== Mus musculus Neurogenic locus notch homolog protein 2 (Notch2) ==

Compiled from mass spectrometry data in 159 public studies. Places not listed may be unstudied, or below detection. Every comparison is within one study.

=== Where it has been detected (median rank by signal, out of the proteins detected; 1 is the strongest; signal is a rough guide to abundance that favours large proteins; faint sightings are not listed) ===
- iKras PDAC cells; #950 of 5100 (1 study)
- E0771 cells; #1200 of 6000 (1 study)
- podocytes; #1400 of 7400 (1 study)
- cerebrospinal fluid; #780 of 1900 (3 studies, 670 to 1200)
- primary myoblasts; #1600 of 6000 (1 study)
- blood plasma; #740 of 1200 (2 studies, 620 to 860)
- fibroblasts; #2000 of 7900 (1 study)
- bronchoalveolar lavage fluid; #730 of 1100 (1 study)
- lung fibroblasts; #2000 of 7100 (1 study)
- ML-1 cells; #2100 of 7000 (1 study)
- B cells; #2200 of 7500 (1 study)
- C2C12 cells; #2000 of 6100 (2 studies, 790 to 3200)
- mast cells; #2100 of 6600 (1 study)
- MutuDC cells; #2100 of 6400 (1 study)
- NIH-3T3 cells; #2200 of 6800 (3 studies, 1700 to 2800)
- tenocytes; #2200 of 6200 (1 study)
- pulmonary artery smooth muscle cells; #1400 of 2200 (1 study)
- bone marrow-derived macrophages; #2600 of 6300 (5 studies, 2000 to 4100)
- full-grown oocytes; #2000 of 3400 (1 study)
- skin fibroblasts; #2500 of 5400 (1 study)
- pancreatic cancer cells; #2900 of 7100 (1 study)
- hepatocytes; #2900 of 6600 (3 studies, 2300 to 3000)
- bone marrow inflammatory monocytes; #2900 of 6700 (1 study)
- pericytes; #2500 of 5000 (1 study)
- IMG microglial cells; #3200 of 7700 (2 studies, 3100 to 3200)
- hepatoma cells; #3400 of 8600 (1 study)
- Th2 cells; #3100 of 7200 (2 studies, 3000 to 3200)
- embryonic fibroblasts; #3000 of 6700 (15 studies, middle half 2300 to 3600)
- lung adenocarcinoma cells; #2700 of 5500 (1 study)
- CD8+ T cells; #3300 of 7700 (4 studies, 630 to 4300)
- T-cell blasts; #2400 of 4100 (1 study)
- peritoneal mast cells; #2600 of 4700 (1 study)
- paw skin; #3300 of 6900 (2 studies, 1500 to 5100)
- Ba/F3 cells; #3000 of 5700 (1 study)
- RAW264.7 cells; #3000 of 5500 (2 studies, 2400 to 3500)
- embryo head; #3400 of 7400 (1 study)
- immortalized bone marrow-derived macrophages; #2900 of 5100 (1 study)
- anterior presomitic mesoderm; #3700 of 7800 (1 study)
- CLU177 cells; #2700 of 4100 (1 study)
- B16-F10 cells; #3700 of 7400 (1 study)
- mIMCD-3 cells; #3100 of 5100 (2 studies, 3000 to 3200)
- dorsal root ganglion; #3900 of 7900 (3 studies, 2800 to 6000)
- activated B cells; #3900 of 7800 (2 studies, 3700 to 4100)
- colon; #3900 of 7500 (1 study)
- natural killer cells; #3100 of 4600 (1 study)
- peritoneal exudate cells; #3100 of 4700 (1 study)
- preosteoclasts; #3400 of 5600 (1 study)
- somites; #4000 of 7500 (1 study)
- MEF cells; #3300 of 5100 (1 study)
- cytotoxic T cells; #3800 of 6700 (4 studies, 3400 to 4100)
- LM3 cells; #3600 of 5800 (1 study)
- epididymal white adipose tissue; #4000 of 6700 (2 studies, 3600 to 4400)
- embryo; #3700 of 5700 (1 study)
- glomeruli; #4900 of 9700 (1 study)
- sciatic nerve; #4200 of 7000 (3 studies, 820 to 4300)
- liver; #4300 of 7300 (14 studies, middle half 3600 to 4700)
- blood myeloid cells; #3900 of 6000 (1 study)
- posterior presomitic mesoderm; #4500 of 7800 (1 study)
- thoracic aorta; #4600 of 7900 (1 study)
- brain endothelial cells; #4400 of 7200 (1 study)
- Th17 cells; #4100 of 6000 (1 study)
- embryonic stem cells; #4200 of 6400 (2 studies, 4000 to 4400)
- ovary; #4700 of 7900 (1 study)
- visceral adipose tissue; #5000 of 8700 (1 study)
- subcutaneous adipose tissue; #5100 of 8700 (1 study)
- kidney; #5700 of 11000 (1 study)
- cortical astrocytes; #4500 of 6500 (1 study)
- Hepa 1-6 cells; #5100 of 7800 (1 study)
- lung; #5200 of 7900 (3 studies, 4200 to 5800)
- hippocampus; #5500 of 8400 (1 study)
- hippocampal neurons; #5400 of 8000 (1 study)
- blood progenitor cells; #5700 of 8300 (1 study)
- cortical neurons; #5800 of 8600 (1 study)
- brain; #6400 of 9700 (2 studies, 6000 to 6800)

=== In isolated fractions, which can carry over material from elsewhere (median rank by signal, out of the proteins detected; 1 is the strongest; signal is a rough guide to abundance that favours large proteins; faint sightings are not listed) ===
- pancreatic cancer cells, cell surface; #71 of 590 (1 study)
- embryonic fibroblasts, cell surface; #92 of 570 (1 study)
- B16-F1R2 cells, extracellular vesicles; #190 of 1500 (1 study)
- B16-F1 cells, extracellular vesicles; #260 of 1500 (1 study)
- B16-F10 cells, extracellular vesicles; #270 of 1500 (1 study)
- M1 myeloid leukemia cells, cell surface; #210 of 800 (1 study)
- T-cell blasts, exosomes; #490 of 3100 (1 study)
- MC38 cells, culture medium; #400 of 1800 (1 study)
- T-cell blasts, T-cell immunological synaptosomes; #570 of 3300 (1 study)
- cytotoxic T cells, extracellular vesicles; #400 of 1500 (1 study)
- 8661 pancreatic cancer cells, culture medium; #550 of 2600 (1 study)
- E0771 LM2 cells, plasma membrane; #660 of 3300 (1 study)
- MC3T3-E1 cells, matrix vesicles; #460 of 1600 (1 study)
- dermal microvascular endothelial cells, extracellular vesicles; #690 of 3300 (1 study)
- MH-S cells, extracellular vesicles; #1000 of 4300 (1 study)

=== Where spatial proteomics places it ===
- plasma membrane; E14TG2a cells

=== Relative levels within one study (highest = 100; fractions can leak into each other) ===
- sciatic nerve 100, paw skin 44, dorsal root ganglion 11
- fractions of 4T1 cells: small extracellular vesicles 100, 2800 g pellet 56, large extracellular vesicles 35, motile vesicles 33, down to blebbisomes 21

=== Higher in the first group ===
- secreted proteins in concentrated culture supernatant of mouse 9091 pancreatic cancer cells | trametinib plus nintedanib (3 days) vs untreated | 1.9x (n=3)
- secreted proteins in concentrated culture supernatant of mouse 9091 pancreatic cancer cells | trametinib plus nintedanib (7 days) vs untreated | 1.6x (n=3)
- CD19+ B cells sorted from lymph nodes of adult C57BL/6 mice | LPS and IL-4 (24 h) vs naive | 19x (n=3)
- B cells purified from lymph nodes of adult C57BL/6 mice | anti-CD40 (40 h) vs naive | 6.9x (n=3)
- B cells purified from lymph nodes of adult C57BL/6 mice | anti-CD40 + IL-4 (40 h) vs naive | 15x (n=3)
- B cells purified from lymph nodes of adult C57BL/6 mice | anti-IgM (40 h) vs naive | 14x (n=3)
- B cells purified from lymph nodes of adult C57BL/6 mice | anti-IgM + anti-CD40 (40 h) vs naive | 15x (n=3); this study has 2 more such comparisons
- primary CD4+ T cells from mice transduced with an empty vector | CD3/CD28 activation for 24 h vs non-stimulated, empty vector | 2.3x (n=4)
- primary CD4+ T cells from mice transduced with an empty vector | CD3/CD28 activation for 48 h vs non-stimulated, empty vector | 2.4x (n=4)
- mouse CD8 T cells activated and expanded in culture for 8 days | Dot1l knockout vs wild type | 1.9x (n=4)
- mouse CD8 T cells activated and expanded in culture for 8 days | SGC-0946 vs DMSO | 1.7x (n=4)
- CD8+ T cells from wild-type mice | CD3/CD28 stimulation for 48 h vs not stimulated, Foxk1 knockout | 6x (n=4)
- mouse embryonic fibroblasts and early iPSC colonies during reprogramming with Yamanaka factors | CYLD-deficient vs wild-type, day 3 of reprogramming | 2.8x (n=3)
- mouse embryonic fibroblasts and early iPSC colonies during reprogramming with Yamanaka factors | CYLD-deficient vs wild-type, day 4 of reprogramming | 2.2x (n=3)
- neutrophils differentiated from mouse Hoxb8 cells for 4 days vs mouse Hoxb8 cell-derived progenitors, before differentiation | day 4 neutrophils vs day 0 progenitors, control cells | 2.3x (n=3)
- immortalised bone marrow-derived macrophages (iBMDM) from mice, control sgRNA | LPS (12 h) vs untreated | 1.5x (n=4)
- immortalized mouse macrophages with CRISPR MARCKS knockout | LPS (24 h) vs untreated, in MARCKS knockout cells | 2.6x (n=3)
- cultured mouse keratinocytes co-cultured with dermal fibroblasts | Foxn1 overexpression vs GFP control, both in normoxia | 1.6x
- liver of adult male CD2F1 mice | C26 tumour-bearing cachexia vs PBS control, both vehicle-treated | 1.5x (n=4)
- cultured primary mouse mast cells | IL-4 vs untreated | 1.6x (n=4)
- cultured primary mouse mast cells | IL-4 and IL-33 vs untreated | 1.7x (n=4)
- cultured primary mouse mast cells | IgE, IL-4 and IL-33 vs untreated | 1.6x (n=4)
- MutuDC dendritic cell line from mouse | bafilomycin A1 vs mock | 3.9x (n=3)
- oocytes isolated from mouse ovaries | postnatal day 5 vs day 2 | 3.6x (n=6)
- oocytes isolated from mouse ovaries | postnatal day 15 vs day 10 | 1.5x (n=6)
- phagosomes isolated from RAW264.7 mouse macrophages | IFN-γ activation vs resting | 3.6x (n=3)
- RAW264.7-Dox-Cas9 mouse macrophage cells with Cas9 induced by doxycycline | LPS vs untreated, in ROSA control knockout cells | 1.5x (n=3)
- right ventricle of mice | Pkp2 conditional knockout vs control | 1.5x (n=5)

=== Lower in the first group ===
- blastocysts from C57BL/6J female x PWK/PhJ male mice, cultured in vitro from 8-cell embryos vs full-grown oocytes of C57BL/6J female mice | blastocyst vs full-grown oocyte | quantified only in Full-grown oocyte (n=2)
- cerebrospinal fluid of 3-month-old C57BL/6J mice | pexidartinib (PLX3397) microglia depletion vs untreated control | 1.6x (n=9)
- cultured dorsal root ganglion explants of adult wild-type mice | oxaliplatin (50 uM, 48 h) vs vehicle | 1.8x (n=4)
- mouse embryonic fibroblasts and early iPSC colonies during reprogramming with Yamanaka factors | day 3 vs day 0 of reprogramming, CYLD-deficient | 1.5x (n=3)
- immortalized mouse embryonic fibroblasts | Lonp1 siRNA knockdown (48 h) vs non-targeting siRNA | quantified only in control (n=3)
- mouse embryonic fibroblasts | 1.5 mM IMT (48 h) vs untreated control | 1.5x (n=4)
- extracellular vesicles from J774 mouse macrophage cultures | Coxiella burnetii infection vs uninfected | 1.8x
- kidney of C57BL/6J mice | 4 weeks vs 1 week of age | 1.6x (n=10)
- matrix vesicles isolated from extracellular matrix of MC3T3-E1 mouse osteoblast cultures | day 21 vs day 7 of osteogenic differentiation | 1.3x (n=3)
- allograft tumors of mouse melanoma cells grown in C57BL/6 mice | Ndufs4 knockout vs non-targeting control | 1.4x (n=4)
- mouse MH22a hepatoma cells | tirapazamine-resistant subline (kept in 5 µM tirapazamine) vs parental line | 1.4x (n=3)
- oocyte-like cells (mini-oocytes) induced in culture from mouse embryonic stem cells vs fully grown oocytes collected from ovaries of mice | 4F mini-oocytes (day 21) vs in vivo fully grown oocytes | quantified only in In vivo oocytes (n=3)
- oocyte-like cells (mini-oocytes) induced in culture from mouse embryonic stem cells vs fully grown oocytes collected from ovaries of mice | 8F mini-oocytes (day 21) vs in vivo fully grown oocytes | quantified only in In vivo oocytes (n=3)
- neural stem cells differentiated in culture from mouse E14 embryonic stem cells | Mettl9 knockout vs wild type | 1.5x (n=3)
- mouse NIH-3T3 fibroblasts | valinomycin vs vehicle | 4.7x (n=3)
- conditioned medium of cultured pancreatic cancer cells derived from KPCP mouse tumors | BB94 vs DMSO | 2.1x (n=3)
- primary hepatocytes isolated from liver of adult male C57BL/6NTac mice and 2D-cultured vs liver of adult male C57BL/6NTac mice | 24 h 2D culture of primary hepatocytes vs whole liver | 1.8x (n=8)
- spleen of C57BL/6J mice | 4 weeks vs 1 week of age | 1.6x (n=10)

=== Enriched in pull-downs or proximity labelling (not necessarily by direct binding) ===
- streptavidin pull-downs of biotinylated proteins from cortex of adult mice with astrocyte-specific AAV expression | astrocyte TurboID pull-down vs tdTomato control pull-down, both LPS-injected | quantified only in TurboID LPS (n=3)
- anti-FLAG pull-downs from Atg7 knockout mouse embryonic fibroblasts | ATG7(2) pull-down vs empty vector pull-down | 3.1x (n=3)

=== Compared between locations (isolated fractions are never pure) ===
- extracellular vesicles from mouse 4T1 breast cancer cells | MoVes vs small EVs | 2.6x lower (n=3)
- Mus musculus | dorsal spinal cord vs dorsal root ganglia | quantified only in DRG (n=6)
- Mus musculus nuclear extract | kidney vs liver, ZT7 | 1.8x lower (n=3)
- Mus musculus T-cell blasts | TIS vs parental cell lysate | 21x higher (n=3)
- Mus musculus T-cell blasts | exosomes vs parental cell lysate | 38x higher (n=3)
- Mus musculus T-cell blasts | TIS vs parental cell lysate | 14x higher (n=3)
- Mus musculus T-cell blasts | exosomes vs parental cell lysate | 19x higher (n=3)

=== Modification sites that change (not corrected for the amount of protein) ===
- S359 phosphorylation (O35516): mouse embryonic fibroblast lysate immobilized on beads, on-bead in vitro kinase assay | wild-type ULK1 vs kinase-dead ULK1 | 7.9x lower (n=3)